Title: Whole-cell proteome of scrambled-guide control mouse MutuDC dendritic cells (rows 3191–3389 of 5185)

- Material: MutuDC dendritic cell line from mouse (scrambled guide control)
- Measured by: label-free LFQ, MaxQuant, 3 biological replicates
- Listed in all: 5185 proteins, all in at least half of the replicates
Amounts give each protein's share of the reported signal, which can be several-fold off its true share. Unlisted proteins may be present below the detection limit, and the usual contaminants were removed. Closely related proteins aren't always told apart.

3191. Mepce, 7SK snRNA methylphosphate capping enzyme [Q8K3A9] [13 ppm]
3192. Commd8, COMM domain-containing protein 8 [Q9CZG3] [13 ppm]
3193. Gpt2, Alanine aminotransferase 2 [Q8BGT5] [13 ppm]
3194. Atp2a3, Sarcoplasmic/endoplasmic reticulum calcium ATPase 3 [Q64518] [13 ppm]
3195. Golga4, Golgin subfamily A member 4 [Q91VW5] [13 ppm]
3196. Nudt9, ADP-ribose pyrophosphatase, mitochondrial [Q8BVU5] [13 ppm]
3197. Dpm1, Dolichol-phosphate mannosyltransferase subunit 1 [O70152] [13 ppm]
3198. Mphosph10, U3 small nucleolar ribonucleoprotein protein MPP10 [Q810V0] [13 ppm]
3199. Rad51, DNA repair protein RAD51 homolog 1 [Q08297] [13 ppm]
3200. Pwp2, Periodic tryptophan protein 2 homolog [Q8BU03] [13 ppm]
3201. Mpi, Mannose-6-phosphate isomerase [Q924M7] [13 ppm]
3202. Ccna2, Cyclin-A2 [P51943] [13 ppm]
3203. Ccnh, Cyclin-H [Q61458] [13 ppm]
3204. Pi4ka, Phosphatidylinositol 4-kinase alpha [E9Q3L2] [13 ppm]
3205. Cdk13, Cyclin-dependent kinase 13 [Q69ZA1] [13 ppm]
3206. Ube4a, Ubiquitin conjugation factor E4 A [E9Q735] [13 ppm]
3207. Dusp3, Dual specificity protein phosphatase 3 [Q9D7X3] [13 ppm]
3208. Vamp7, Vesicle-associated membrane protein 7 [P70280] [13 ppm]
3209. Vps51, Vacuolar protein sorting-associated protein 51 homolog [Q3UVL4] [13 ppm]
3210. Nt5c3b, 7-methylguanosine phosphate-specific 5'-nucleotidase [Q3UFY7] [13 ppm]
3211. Exoc1, Exocyst complex component 1 [Q8R3S6] [13 ppm]
3212. Dhcr7, 7-dehydrocholesterol reductase [O88455] [13 ppm]
3213. Szrd1, SUZ RNA-binding domain-containing [Q6NXN1] [13 ppm]
3214. Pbk, Lymphokine-activated killer T-cell-originated protein kinase [Q9JJ78] [13 ppm]
3215. Ddx52, Probable ATP-dependent RNA helicase DDX52 [Q8K301] [13 ppm]
3216. Pcca, Propionyl-CoA carboxylase alpha chain, mitochondrial [Q91ZA3] [13 ppm]
3217. Mrpl41, Large ribosomal subunit protein mL41 [Q9CQN7] [13 ppm]
3218. Alkbh5, RNA demethylase ALKBH5 [Q3TSG4] [13 ppm]
3219. Rnaseh2a, Ribonuclease H2 subunit A [Q9CWY8] [13 ppm]
3220. Nbeal2, Neurobeachin-like protein 2 [Q6ZQA0] [13 ppm]
3221. Prmt7, Protein arginine N-methyltransferase 7 [Q922X9] [13 ppm]
3222. Hmmr, Hyaluronan mediated motility receptor [Q00547] [13 ppm]
3223. Dcun1d1, DCN1-like protein 1 [Q9QZ73] [13 ppm]
3224. Chd1l, Chromodomain-helicase-DNA-binding protein 1-like [Q9CXF7] [13 ppm]
3225. Gfer, FAD-linked sulfhydryl oxidase ALR [P56213] [13 ppm]
3226. Nelfcd, Negative elongation factor D [Q922L6] [13 ppm]
3227. Wdr55, WD repeat-containing protein 55 [Q9CX97] [13 ppm]
3228. Eipr1, EARP and GARP complex-interacting protein 1 [Q8K0G5] [13 ppm]
3229. Suv39h1, Histone-lysine N-methyltransferase SUV39H1 [O54864] [13 ppm]
3230. Rbm34, RNA-binding protein 34 [Q8C5L7] [13 ppm]
3231. Gfm2, Ribosome-releasing factor 2, mitochondrial [Q8R2Q4] [13 ppm]
3232. Dhps, Deoxyhypusine synthase [Q3TXU5] [13 ppm]
3233. Morc2a, ATPase MORC2A [Q69ZX6] [13 ppm]
3234. Ears2, Nondiscriminating glutamyl-tRNA synthetase EARS2, mitochondrial [Q9CXJ1] [13 ppm]
3235. Nfya, Nuclear transcription factor Y subunit alpha [P23708] [13 ppm]
3236. Tubb2b, Tubulin beta-2B chain [Q9CWF2] [13 ppm]
3237. Aebp2, Zinc finger protein AEBP2 [Q9Z248] [13 ppm]
3238. Ints8, Integrator complex subunit 8 [Q80V86] [13 ppm]
3239. Nfyc, Nuclear transcription factor Y subunit gamma [P70353] [13 ppm]
3240. Dmap1, DNA methyltransferase 1-associated protein 1 [Q9JI44] [13 ppm]
3241. Phf10, PHD finger protein 10 [Q9D8M7] [13 ppm]
3242. Rab39a, Ras-related protein Rab-39A [Q8BHD0] [12 ppm]
3243. Znfx1, NFX1-type zinc finger-containing protein 1 [Q8R151] [12 ppm]
3244. Mrpl21, Large ribosomal subunit protein bL21m [Q9D1N9] [12 ppm]
3245. Lpcat3, Lysophospholipid acyltransferase 5 [Q91V01] [12 ppm]
3246. Ccdc43, Coiled-coil domain-containing protein 43 [Q9CR29] [12 ppm]
3247. Samd1, Sterile alpha motif domain-containing protein 1 [D3YXK1] [12 ppm]
3248. Ndc1, Nucleoporin NDC1 [Q8VCB1] [12 ppm]
3249. Timm23, Mitochondrial import inner membrane translocase subunit Tim23 [Q9WTQ8] [12 ppm]
3250. Ints2, Integrator complex subunit 2 [Q80UK8] [12 ppm]
3251. Tbl1xr1, F-box-like/WD repeat-containing protein TBL1XR1 [Q8BHJ5] [12 ppm]
3252. Nenf, Neudesin [Q9CQ45] [12 ppm]
3253. Med23, Mediator of RNA polymerase II transcription subunit 23 [Q80YQ2] [12 ppm]
3254. Pqbp1, Polyglutamine-binding protein 1 [Q91VJ5] [12 ppm]
3255. Amdhd2, N-acetylglucosamine-6-phosphate deacetylase [Q8JZV7] [12 ppm]
3256. Lancl2, LanC-like protein 2 [Q9JJK2] [12 ppm]
3257. Serf2/Serf1, Small EDRK-rich factor 2 [P84102] [12 ppm]
3258. Fam107b, Protein FAM107B [Q3TGF2] [12 ppm]
3259. Slc33a1, Acetyl-coenzyme A transporter 1 [Q99J27] [12 ppm]
3260. Tm6sf1, Transmembrane 6 superfamily member 1 [P58749] [12 ppm]
3261. Sco1, Protein SCO1 homolog, mitochondrial [Q5SUC9] [12 ppm]
3262. Rtf2, Replication termination factor 2 [Q99K95] [12 ppm]
3263. Agap3, Arf-GAP with GTPase, ANK repeat and PH domain-containing protein 3 [Q8VHH5] [12 ppm]
3264. Gins2, DNA replication complex GINS protein PSF2 [Q9D600] [12 ppm]
3265. Pigt, GPI-anchor transamidase component PIGT [Q8BXQ2] [12 ppm]
3266. Rasgrp4, RAS guanyl-releasing protein 4 [Q8BTM9] [12 ppm]
3267. Galm, Galactose mutarotase [Q8K157] [12 ppm]
3268. Manba, Beta-mannosidase [Q8K2I4] [12 ppm]
3269. H2ac20/Hist2h2aa1, Histone H2A type 2-C [Q64523] [12 ppm]
3270. Dhrs7b, Dehydrogenase/reductase SDR family member 7B [Q99J47] [12 ppm]
3271. Ube2g1, Ubiquitin-conjugating enzyme E2 G1 [P62254] [12 ppm]
3272. Ints11, Integrator complex subunit 11 [Q9CWS4] [12 ppm]
3273. Tbc1d5, TBC1 domain family member 5 [Q80XQ2] [12 ppm]
3274. Gnpat, Dihydroxyacetone phosphate acyltransferase [P98192] [12 ppm]
3275. Cnn3, Calponin-3 [Q9DAW9] [12 ppm]
3276. Stx6, Syntaxin-6 [Q9JKK1] [12 ppm]
3277. Ythdc1, YTH domain-containing protein 1 [E9Q5K9] [12 ppm]
3278. Ppp2r5e, Serine/threonine-protein phosphatase 2A 56 kDa regulatory subunit epsilon isoform [Q61151] [12 ppm]
3279. Chm, Rab proteins geranylgeranyltransferase component A 1 [Q9QXG2] [12 ppm]
3280. Gng10, Guanine nucleotide-binding protein G(I)/G(S)/G(O) subunit gamma-10 [Q9CXP8] [12 ppm]
3281. Aagab, Alpha- and gamma-adaptin-binding protein p34 [Q8R2R3] [12 ppm]
3282. Stx18, Syntaxin-18 [Q8VDS8] [12 ppm]
3283. Birc5, Baculoviral IAP repeat-containing protein 5 [O70201] [12 ppm]
3284. Mlkl, Mixed lineage kinase domain-like protein [Q9D2Y4] [12 ppm]
3285. Exosc3, Exosome complex component RRP40 [Q7TQK4] [12 ppm]
3286. Rars2, Probable arginine--tRNA ligase, mitochondrial [Q3U186] [12 ppm]
3287. Pik3cg, Phosphatidylinositol 4,5-bisphosphate 3-kinase catalytic subunit gamma isoform [Q9JHG7] [12 ppm]
3288. Mtch1, Mitochondrial carrier homolog 1 [Q791T5] [12 ppm]
3289. Dock5, Dedicator of cytokinesis protein 5 [B2RY04] [12 ppm]
3290. Scd4, Stearoyl-CoA desaturase 4 [Q6T707] [12 ppm]
3291. Sfswap, Splicing factor, suppressor of white-apricot homolog [Q3USH5] [12 ppm]
3292. Itga4, Integrin alpha-4 [Q00651] [12 ppm]
3293. Slc29a1, Equilibrative nucleoside transporter 1 [Q9JIM1] [12 ppm]
3294. Pbxip1, Pre-B-cell leukemia transcription factor-interacting protein 1 [Q3TVI8] [12 ppm]
3295. Araf, Serine/threonine-protein kinase A-Raf [P04627] [12 ppm]
3296. Irf9, Interferon regulatory factor 9 [Q61179] [12 ppm]
3297. Mre11, Double-strand break repair protein MRE11 [Q61216] [12 ppm]
3298. Gaa, Lysosomal alpha-glucosidase [P70699] [12 ppm]
3299. Ints12, Integrator complex subunit 12 [Q9D168] [12 ppm]
3300. Mphosph8, M-phase phosphoprotein 8 [Q3TYA6] [12 ppm]
3301. Ube2t, Ubiquitin-conjugating enzyme E2 T [Q9CQ37] [12 ppm]
3302. Trappc2l, Trafficking protein particle complex subunit 2-like protein [Q9JME7] [12 ppm]
3303. Commd7, COMM domain-containing protein 7 [Q8BG94] [12 ppm]
3304. Pih1d1, PIH1 domain-containing protein 1 [Q9CQJ2] [12 ppm]
3305. Rps6ka4, Ribosomal protein S6 kinase alpha-4 [Q9Z2B9] [12 ppm]
3306. Rsrc2, Arginine/serine-rich coiled-coil protein 2 [A2RTL5] [12 ppm]
3307. Imp4, U3 small nucleolar ribonucleoprotein protein IMP4 [Q8VHZ7] [12 ppm]
3308. Isca2, Iron-sulfur cluster assembly 2 homolog, mitochondrial [Q9DCB8] [12 ppm]
3309. Exosc2, Exosome complex component RRP4 [Q8VBV3] [12 ppm]
3310. Cdipt, CDP-diacylglycerol--inositol 3-phosphatidyltransferase [Q8VDP6] [12 ppm]
3311. Rabggta, Geranylgeranyl transferase type-2 subunit alpha [Q9JHK4] [12 ppm]
3312. Mzt2, Mitotic-spindle organizing protein 2 [Q9CQ25] [12 ppm]
3313. Setd2, Histone-lysine N-methyltransferase SETD2 [E9Q5F9] [12 ppm]
3314. Ccnb1, G2/mitotic-specific cyclin-B1 [P24860] [12 ppm]
3315. Nab1, NGFI-A-binding protein 1 [Q61122] [12 ppm]
3316. Acacb, Acetyl-CoA carboxylase 2 [E9Q4Z2] [12 ppm]
3317. F11r, Junctional adhesion molecule A [O88792] [12 ppm]
3318. Cd2bp2, CD2 antigen cytoplasmic tail-binding protein 2 [Q9CWK3] [12 ppm]
3319. Dst, Dystonin [Q91ZU6] [12 ppm]
3320. Chmp1b1/Chmp1b2, Charged multivesicular body protein 1B1 [Q99LU0] [12 ppm]
3321. Rnaset2b/Rnaset2a, Ribonuclease T2-B [C0HKG6] [12 ppm]
3322. Card9, Caspase recruitment domain-containing protein 9 [A2AIV8] [12 ppm]
3323. Fam3c, Protein FAM3C [Q91VU0] [12 ppm]
3324. Ncdn, Neurochondrin [Q9Z0E0] [12 ppm]
3325. Fchsd2, F-BAR and double SH3 domains protein 2 [Q3USJ8] [12 ppm]
3326. Prkacb, cAMP-dependent protein kinase catalytic subunit beta [P68181] [12 ppm]
3327. Atf7, Cyclic AMP-dependent transcription factor ATF-7 [Q8R0S1] [12 ppm]
3328. Hps6, BLOC-2 complex member HPS6 [Q8BLY7] [12 ppm]
3329. Med22, Mediator of RNA polymerase II transcription subunit 22 [Q62276] [12 ppm]
3330. Slc4a7, Sodium bicarbonate cotransporter 3 [Q8BTY2] [12 ppm]
3331. Crebbp, Histone lysine acetyltransferase CREBBP [P45481] [12 ppm]
3332. Q6PIU9, Uncharacterized protein FLJ45252 homolog [11 ppm]
3333. Abhd14b, Putative protein-lysine deacylase ABHD14B [Q8VCR7] [11 ppm]
3334. Glipr1, Glioma pathogenesis-related protein 1 [Q9CWG1] [11 ppm]
3335. Zwilch, Protein zwilch homolog [Q8R060] [11 ppm]
3336. Zbtb7a, Zinc finger and BTB domain-containing protein 7A [O88939] [11 ppm]
3337. Elp3, Elongator complex protein 3 [Q9CZX0] [11 ppm]
3338. Znf830, Zinc finger protein 830 [Q8R1N0] [11 ppm]
3339. Gxylt1, Glucoside xylosyltransferase 1 [Q3UHH8] [11 ppm]
3340. Srsf4, Serine/arginine-rich splicing factor 4 [Q8VE97] [11 ppm]
3341. Pmf1, Polyamine-modulated factor 1 [Q9CPV5] [11 ppm]
3342. Mvk, Mevalonate kinase [Q9R008] [11 ppm]
3343. Sdhc, Succinate dehydrogenase cytochrome b560 subunit, mitochondrial [Q9CZB0] [11 ppm]
3344. Snapin, SNARE-associated protein Snapin [Q9Z266] [11 ppm]
3345. Naa35, N-alpha-acetyltransferase 35, NatC auxiliary subunit [Q6PHQ8] [11 ppm]
3346. Gosr1, Golgi SNAP receptor complex member 1 [O88630] [11 ppm]
3347. Sdhaf2, Succinate dehydrogenase assembly factor 2, mitochondrial [Q8C6I2] [11 ppm]
3348. Nacc1, Nucleus accumbens-associated protein 1 [Q7TSZ8] [11 ppm]
3349. Odr4, Protein odr-4 homolog [Q4PJX1] [11 ppm]
3350. Knstrn, Small kinetochore-associated protein [Q9D9Z1] [11 ppm]
3351. Clpb, Mitochondrial disaggregase [Q60649] [11 ppm]
3352. Cog6, Conserved oligomeric Golgi complex subunit 6 [Q8R3I3] [11 ppm]
3353. Trmt61a, tRNA (adenine(58)-N(1))-methyltransferase catalytic subunit TRMT61A [Q80XC2] [11 ppm]
3354. Esf1, ESF1 homolog [Q3V1V3] [11 ppm]
3355. Ca2, Carbonic anhydrase 2 [P00920] [11 ppm]
3356. Stambp, STAM-binding protein [Q9CQ26] [11 ppm]
3357. Rabep1, Rab GTPase-binding effector protein 1 [O35551] [11 ppm]
3358. Nmt2, Glycylpeptide N-tetradecanoyltransferase 2 [O70311] [11 ppm]
3359. Sap30bp, SAP30-binding protein [Q02614] [11 ppm]
3360. Fcgrt, IgG receptor FcRn large subunit p51 [Q61559] [11 ppm]
3361. Q8C5K5, Uncharacterized protein CXorf38 homolog [11 ppm]
3362. Sipa1l1, Signal-induced proliferation-associated 1-like protein 1 [Q8C0T5] [11 ppm]
3363. Smap, Small acidic protein [Q9R0P4] [11 ppm]
3364. Cpq, Carboxypeptidase Q [Q9WVJ3] [11 ppm]
3365. Armc1, Armadillo repeat-containing protein 1 [Q9D7A8] [11 ppm]
3366. Med29, Mediator of RNA polymerase II transcription subunit 29 [Q9DB91] [11 ppm]
3367. Setd1a, Histone-lysine N-methyltransferase SETD1A [E9PYH6] [11 ppm]
3368. Hars2, Histidine--tRNA ligase, mitochondrial [Q99KK9] [11 ppm]
3369. Q9CWU4, UPF0690 protein C1orf52 homolog [11 ppm]
3370. Atp6v0a2, V-type proton ATPase 116 kDa subunit a 2 [P15920] [11 ppm]
3371. Pde4dip, Myomegalin [Q80YT7] [11 ppm]
3372. Scaf4, SR-related and CTD-associated factor 4 [Q7TSH6] [11 ppm]
3373. Cmtm7, CKLF-like MARVEL transmembrane domain-containing protein 7 [Q9ESD6] [11 ppm]
3374. Chchd4, Mitochondrial intermembrane space import and assembly protein 40 [Q8VEA4] [11 ppm]
3375. Ctu2, Cytoplasmic tRNA 2-thiolation protein 2 [Q3U308] [11 ppm]
3376. Tmem70, Transmembrane protein 70, mitochondrial [Q921N7] [11 ppm]
3377. Sumf2, Inactive C-alpha-formylglycine-generating enzyme 2 [Q8BPG6] [11 ppm]
3378. Ints10, Integrator complex subunit 10 [Q8K2A7] [11 ppm]
3379. Pdk3, [Pyruvate dehydrogenase (acetyl-transferring)] kinase isozyme 3, mitochondrial [Q922H2] [11 ppm]
3380. Numb, Protein numb homolog [Q9QZS3] [11 ppm]
3381. Sepsecs, O-phosphoseryl-tRNA(Sec) selenium transferase [Q6P6M7] [11 ppm]
3382. Tex30, Testis-expressed protein 30 [Q3TUU5] [11 ppm]
3383. Nop53, Ribosome biogenesis protein NOP53 [Q8BK35] [11 ppm]
3384. Il16, Pro-interleukin-16 [O54824] [11 ppm]
3385. Hmces, Abasic site processing protein HMCES [Q8R1M0] [11 ppm]
3386. Ccdc6, Coiled-coil domain-containing protein 6 [D3YZP9] [11 ppm]
3387. Selenos, Selenoprotein S [Q9BCZ4] [11 ppm]
3388. Cdca3, Cell division cycle-associated protein 3 [Q99M54] [11 ppm]
3389. Mrps15, Small ribosomal subunit protein uS15m [Q9DC71] [11 ppm]